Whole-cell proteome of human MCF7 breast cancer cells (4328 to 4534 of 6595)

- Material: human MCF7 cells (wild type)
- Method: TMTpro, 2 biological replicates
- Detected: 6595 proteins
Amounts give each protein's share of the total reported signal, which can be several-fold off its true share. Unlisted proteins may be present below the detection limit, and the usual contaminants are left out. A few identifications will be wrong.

4328. NR2C2 (Nuclear receptor subfamily 2 group C member 2) [36 ppm]
4329. NDUFB6 (NADH dehydrogenase [ubiquinone] 1 beta subcomplex subunit 6) [36 ppm]
4330. NTMT1 (N-terminal Xaa-Pro-Lys N-methyltransferase 1) [36 ppm]
4331. RABEPK (Rab9 effector protein with kelch motifs) [36 ppm]
4332. AGO1 (Protein argonaute-1) [36 ppm]
4333. GRK2 (Beta-adrenergic receptor kinase 1) [35 ppm]
4334. COX7A2 (Cytochrome c oxidase subunit 7A2, mitochondrial) [35 ppm]
4335. FARP2 (FERM, ARHGEF and pleckstrin domain-containing protein 2) [35 ppm]
4336. SLC1A4 (Neutral amino acid transporter A) [35 ppm]
4337. EIF4E2 (Eukaryotic translation initiation factor 4E type 2) [35 ppm]
4338. METTL2B (tRNA N(3)-cytidine methyltransferase METTL2B) [35 ppm]
4339. RPP25 (Ribonuclease P protein subunit p25) [35 ppm]
4340. ARFIP2 (Arfaptin-2) [35 ppm]
4341. ACTR5 (Actin-related protein 5) [35 ppm]
4342. PRPF18 (Pre-mRNA-splicing factor 18) [35 ppm]
4343. BOD1 (Biorientation of chromosomes in cell division protein 1) [35 ppm]
4344. LPIN1 (Phosphatidate phosphatase LPIN1) [35 ppm]
4345. MLKL (Mixed lineage kinase domain-like protein) [35 ppm]
4346. SAP30 (Histone deacetylase complex subunit SAP30) [35 ppm]
4347. RBM45 (RNA-binding protein 45) [35 ppm]
4348. ATP11B (Phospholipid-transporting ATPase IF) [35 ppm]
4349. CUSTOS (Protein CUSTOS) [35 ppm]
4350. WIPF2 (WAS/WASL-interacting protein family member 2) [35 ppm]
4351. MKLN1 (Muskelin) [35 ppm]
4352. GUSB (Beta-glucuronidase) [35 ppm]
4353. KATNA1 (Katanin p60 ATPase-containing subunit A1) [35 ppm]
4354. EFNB2 (Ephrin-B2) [35 ppm]
4355. ESPN (Espin) [35 ppm]
4356. TMCO4 (Transmembrane and coiled-coil domain-containing protein 4) [35 ppm]
4357. TTI2 (TELO2-interacting protein 2) [35 ppm]
4358. CASP2 (Caspase-2) [35 ppm]
4359. RNF216 (E3 ubiquitin-protein ligase RNF216) [35 ppm]
4360. ACP2 (Lysosomal acid phosphatase) [35 ppm]
4361. SKA3 (Spindle and kinetochore-associated protein 3) [35 ppm]
4362. SLC4A7 (Sodium bicarbonate cotransporter 3) [35 ppm]
4363. LSM3 (U6 snRNA-associated Sm-like protein LSm3) [35 ppm]
4364. NAA20 (N-alpha-acetyltransferase 20) [35 ppm]
4365. TMEM245 (Transmembrane protein 245) [35 ppm]
4366. DSC2 (Desmocollin-2) [35 ppm]
4367. ANKIB1 (Ankyrin repeat and IBR domain-containing protein 1) [35 ppm]
4368. SH3BGRL3 (SH3 domain-binding glutamic acid-rich-like protein 3) [35 ppm]
4369. TEAD1 (Transcriptional enhancer factor TEF-1) [35 ppm]
4370. TAF11 (Transcription initiation factor TFIID subunit 11) [35 ppm]
4371. TRAPPC13 (Trafficking protein particle complex subunit 13) [35 ppm]
4372. CROT (Peroxisomal carnitine O-octanoyltransferase) [35 ppm]
4373. SLC25A32 (Solute carrier family 25 member 32) [35 ppm]
4374. CFAP36 (Cilia- and flagella-associated protein 36) [35 ppm]
4375. NUDT3 (Diphosphoinositol polyphosphate phosphohydrolase 1) [35 ppm]
4376. TMEM237 (Transmembrane protein 237) [35 ppm]
4377. NDUFA11 (NADH dehydrogenase [ubiquinone] 1 alpha subcomplex subunit 11) [35 ppm]
4378. SLC30A9 (Proton-coupled zinc antiporter SLC30A9, mitochondrial) [35 ppm]
4379. KIF3B (Kinesin-like protein KIF3B) [35 ppm]
4380. OXNAD1 (Oxidoreductase NAD-binding domain-containing protein 1) [35 ppm]
4381. Uncharacterized (Uncharacterized protein FLJ45252) [35 ppm]
4382. BRF1 (Transcription factor IIIB 90 kDa subunit) [34 ppm]
4383. CMC2 (COX assembly mitochondrial protein 2 homolog) [34 ppm]
4384. HASPIN (Serine/threonine-protein kinase haspin) [34 ppm]
4385. PRRC2B (Protein PRRC2B) [34 ppm]
4386. ADIPOR1 (Adiponectin receptor protein 1) [34 ppm]
4387. PKN1 (Serine/threonine-protein kinase N1) [34 ppm]
4388. BCS1L (Mitochondrial chaperone BCS1) [34 ppm]
4389. MTR (Methionine synthase) [34 ppm]
4390. MRPS34 (Small ribosomal subunit protein mS34) [34 ppm]
4391. CEP55 (Centrosomal protein of 55 kDa) [34 ppm]
4392. ELP4 (Elongator complex protein 4) [34 ppm]
4393. DHRS11 (Dehydrogenase/reductase SDR family member 11) [34 ppm]
4394. NCS1 (Neuronal calcium sensor 1) [34 ppm]
4395. ZMYM1 (Zinc finger MYM-type protein 1) [34 ppm]
4396. TTC9C (Tetratricopeptide repeat protein 9C) [34 ppm]
4397. MAP4K5 (Mitogen-activated protein kinase kinase kinase kinase 5) [34 ppm]
4398. BLTP3B (Bridge-like lipid transfer protein family member 3B) [34 ppm]
4399. MTCL2 (Microtubule cross-linking factor 2) [34 ppm]
4400. RER1 (Protein RER1) [34 ppm]
4401. FASTKD1 (FAST kinase domain-containing protein 1, mitochondrial) [34 ppm]
4402. TFB1M (Dimethyladenosine transferase 1, mitochondrial) [34 ppm]
4403. NDUFS5 (NADH dehydrogenase [ubiquinone] iron-sulfur protein 5) [34 ppm]
4404. BRD3 (Bromodomain-containing protein 3) [34 ppm]
4405. TJAP1 (Tight junction-associated protein 1) [34 ppm]
4406. IMPA2 (Inositol monophosphatase 2) [34 ppm]
4407. PNPLA6 (Patatin-like phospholipase domain-containing protein 6) [34 ppm]
4408. CDK16 (Cyclin-dependent kinase 16) [34 ppm]
4409. PHF8 (Histone lysine demethylase PHF8) [34 ppm]
4410. AMBRA1 (Activating molecule in BECN1-regulated autophagy protein 1) [34 ppm]
4411. KAT8 (Histone acetyltransferase KAT8) [34 ppm]
4412. LPL (Lipoprotein lipase) [34 ppm]
4413. AURKA (Aurora kinase A) [34 ppm]
4414. TBC1D13 (TBC1 domain family member 13) [34 ppm]
4415. CTNNA2 (Catenin alpha-2) [34 ppm]
4416. ANAPC13 (Anaphase-promoting complex subunit 13) [34 ppm]
4417. CDK17 (Cyclin-dependent kinase 17) [34 ppm]
4418. FOCAD (Focadhesin) [34 ppm]
4419. PNKD (Probable thioesterase PNKD) [34 ppm]
4420. AIFM2 (Ferroptosis suppressor protein 1) [34 ppm]
4421. TRAPPC9 (Trafficking protein particle complex subunit 9) [34 ppm]
4422. PDZD11 (PDZ domain-containing protein 11) [34 ppm]
4423. TRIM2 (Tripartite motif-containing protein 2) [34 ppm]
4424. TMEM167A (Protein kish-A) [34 ppm]
4425. SEPTIN3 (Neuronal-specific septin-3) [34 ppm]
4426. TRMT2A (tRNA (uracil-5-)-methyltransferase homolog A) [34 ppm]
4427. CDC20 (Cell division cycle protein 20 homolog) [33 ppm]
4428. RNF121 (E3 ubiquitin ligase RNF121) [33 ppm]
4429. ITFG1 (T-cell immunomodulatory protein) [33 ppm]
4430. SMIM12 (Small integral membrane protein 12) [33 ppm]
4431. ENPP1 (Ectonucleotide pyrophosphatase/phosphodiesterase family member 1) [33 ppm]
4432. TERT (Telomerase reverse transcriptase) [33 ppm]
4433. WDR89 (WD repeat-containing protein 89) [33 ppm]
4434. PPP6R2 (Serine/threonine-protein phosphatase 6 regulatory subunit 2) [33 ppm]
4435. URI1 (Unconventional prefoldin RPB5 interactor 1) [33 ppm]
4436. MAP2K3 (Dual specificity mitogen-activated protein kinase kinase 3) [33 ppm]
4437. DOCK1 (Dedicator of cytokinesis protein 1) [33 ppm]
4438. RUSF1 (RUS family member 1) [33 ppm]
4439. ZFX (Zinc finger X-chromosomal protein) [33 ppm]
4440. DNAJB12 (DnaJ homolog subfamily B member 12) [33 ppm]
4441. PPP1R12C (Protein phosphatase 1 regulatory subunit 12C) [33 ppm]
4442. ZNF654 (Zinc finger protein 654) [33 ppm]
4443. XPO6 (Exportin-6) [33 ppm]
4444. DUS3L (tRNA-dihydrouridine(47) synthase [NAD(P)(+)]-like) [33 ppm]
4445. PCIF1 (mRNA (2'-O-methyladenosine-N(6)-)-methyltransferase) [33 ppm]
4446. EPB41L4B (Band 4.1-like protein 4B) [33 ppm]
4447. NUDT16 (U8 snoRNA-decapping enzyme) [33 ppm]
4448. MRPL48 (Large ribosomal subunit protein mL48) [33 ppm]
4449. AMDHD2 (N-acetylglucosamine-6-phosphate deacetylase) [33 ppm]
4450. PGGT1B (Geranylgeranyl transferase type-1 subunit beta) [33 ppm]
4451. NAA16 (N-alpha-acetyltransferase 16, NatA auxiliary subunit) [33 ppm]
4452. ARHGEF18 (Rho guanine nucleotide exchange factor 18) [33 ppm]
4453. UQCRH (Cytochrome b-c1 complex subunit 6, mitochondrial) [33 ppm]
4454. MRPL55 (Large ribosomal subunit protein mL55) [33 ppm]
4455. ZFC3H1 (Zinc finger C3H1 domain-containing protein) [33 ppm]
4456. OPTN (Optineurin) [33 ppm]
4457. ZDHHC6 (Palmitoyltransferase ZDHHC6) [33 ppm]
4458. BRD7 (Bromodomain-containing protein 7) [33 ppm]
4459. ATF7 (Cyclic AMP-dependent transcription factor ATF-7) [33 ppm]
4460. FNBP4 (Formin-binding protein 4) [33 ppm]
4461. LRRC8A (Volume-regulated anion channel subunit LRRC8A) [33 ppm]
4462. UBE2Q1 (Ubiquitin-conjugating enzyme E2 Q1) [33 ppm]
4463. ARK2N (Protein ARK2N) [33 ppm]
4464. GNAI2 (Guanine nucleotide-binding protein G(i) subunit alpha-2) [33 ppm]
4465. TLK1 (Serine/threonine-protein kinase tousled-like 1) [33 ppm]
4466. CYB5B (Cytochrome b5 type B) [33 ppm]
4467. RSRC2 (Arginine/serine-rich coiled-coil protein 2) [33 ppm]
4468. APC (Adenomatous polyposis coli protein) [33 ppm]
4469. SLC25A40 (Mitochondrial glutathione transporter SLC25A40) [33 ppm]
4470. EIPR1 (EARP and GARP complex-interacting protein 1) [33 ppm]
4471. HAUS5 (HAUS augmin-like complex subunit 5) [33 ppm]
4472. PARS2 (Probable proline--tRNA ligase, mitochondrial) [33 ppm]
4473. CERS4 (Ceramide synthase 4) [33 ppm]
4474. SLAIN2 (SLAIN motif-containing protein 2) [33 ppm]
4475. C2orf49 (Ashwin) [33 ppm]
4476. KIAA1671 (Uncharacterized protein KIAA1671) [33 ppm]
4477. NCK1 (SH2/SH3 adapter protein NCK1) [33 ppm]
4478. SETD2 (Histone-lysine N-methyltransferase SETD2) [33 ppm]
4479. STK11IP (Serine/threonine-protein kinase 11-interacting protein) [33 ppm]
4480. CDCA8 (Borealin) [33 ppm]
4481. POLR3B (DNA-directed RNA polymerase III subunit RPC2) [33 ppm]
4482. GNE (Bifunctional UDP-N-acetylglucosamine 2-epimerase/N-acetylmannosamine kinase) [33 ppm]
4483. RPAIN (RPA-interacting protein) [33 ppm]
4484. MAD2L2 (Mitotic spindle assembly checkpoint protein MAD2B) [33 ppm]
4485. BCL2L12 (Bcl-2-like protein 12) [33 ppm]
4486. TTC5 (Tetratricopeptide repeat protein 5) [33 ppm]
4487. SLC35A4 (SLC35A4 upstream open reading frame protein) [33 ppm]
4488. NME7 (Nucleoside diphosphate kinase homolog 7) [32 ppm]
4489. APP (Amyloid-beta precursor protein) [32 ppm]
4490. TP53BP2 (Apoptosis-stimulating of p53 protein 2) [32 ppm]
4491. VMA21 (Vacuolar ATPase assembly integral membrane protein VMA21) [32 ppm]
4492. RALBP1 (RalA-binding protein 1) [32 ppm]
4493. POGLUT2 (Protein O-glucosyltransferase 2) [32 ppm]
4494. MRPL34 (Large ribosomal subunit protein bL34m) [32 ppm]
4495. TRMT2B (tRNA (uracil-5-)-methyltransferase homolog B) [32 ppm]
4496. BRCA1 (Breast cancer type 1 susceptibility protein) [32 ppm]
4497. DOCK6 (Dedicator of cytokinesis protein 6) [32 ppm]
4498. SMIM20 (Small integral membrane protein 20) [32 ppm]
4499. ZNF281 (Zinc finger protein 281) [32 ppm]
4500. ROBO1 (Roundabout homolog 1) [32 ppm]
4501. TMED1 (Transmembrane emp24 domain-containing protein 1) [32 ppm]
4502. COQ7 (NADPH-dependent 3-demethoxyubiquinone 3-hydroxylase, mitochondrial) [32 ppm]
4503. WDR55 (WD repeat-containing protein 55) [32 ppm]
4504. MOCS2 (Molybdopterin synthase sulfur carrier subunit) [32 ppm]
4505. BNIP3 (BCL2/adenovirus E1B 19 kDa protein-interacting protein 3) [32 ppm]
4506. TTC39B (Tetratricopeptide repeat protein 39B) [32 ppm]
4507. CLYBL (Citramalyl-CoA lyase, mitochondrial) [32 ppm]
4508. SLC20A1 (Sodium-dependent phosphate transporter 1) [32 ppm]
4509. NSRP1 (Nuclear speckle splicing regulatory protein 1) [32 ppm]
4510. ZFYVE26 (Zinc finger FYVE domain-containing protein 26) [32 ppm]
4511. IQSEC1 (IQ motif and SEC7 domain-containing protein 1) [32 ppm]
4512. RPS27 (Small ribosomal subunit protein eS27) [32 ppm]
4513. THG1L (Probable tRNA(His) guanylyltransferase) [32 ppm]
4514. CRIP2 (Cysteine-rich protein 2) [32 ppm]
4515. SCARB1 (Scavenger receptor class B member 1) [32 ppm]
4516. RAB5IF (GEL complex subunit OPTI) [32 ppm]
4517. ELF1 (ETS-related transcription factor Elf-1) [32 ppm]
4518. DPH5 (Diphthine methyl ester synthase) [32 ppm]
4519. ZFAND2B (AN1-type zinc finger protein 2B) [32 ppm]
4520. ARMC9 (LisH domain-containing protein ARMC9) [32 ppm]
4521. TRIM59 (Tripartite motif-containing protein 59) [32 ppm]
4522. NCSTN (Nicastrin) [32 ppm]
4523. TIMM29 (Mitochondrial import inner membrane translocase subunit Tim29) [32 ppm]
4524. ZC3HC1 (Zinc finger C3HC-type protein 1) [32 ppm]
4525. UIMC1 (BRCA1-A complex subunit RAP80) [32 ppm]
4526. MEMO1 (Protein MEMO1) [32 ppm]
4527. C1orf198 (Uncharacterized protein C1orf198) [32 ppm]
4528. MRFAP1 (MORF4 family-associated protein 1) [32 ppm]
4529. TIMM9 (Mitochondrial import inner membrane translocase subunit Tim9) [32 ppm]
4530. HOMER3 (Homer protein homolog 3) [32 ppm]
4531. FGD4 (FYVE, RhoGEF and PH domain-containing protein 4) [32 ppm]
4532. CSAD (Cysteine sulfinic acid decarboxylase) [32 ppm]
4533. RAVER2 (Ribonucleoprotein PTB-binding 2) [32 ppm]
4534. ZFTRAF1 (Zinc finger TRAF-type-containing protein 1) [32 ppm]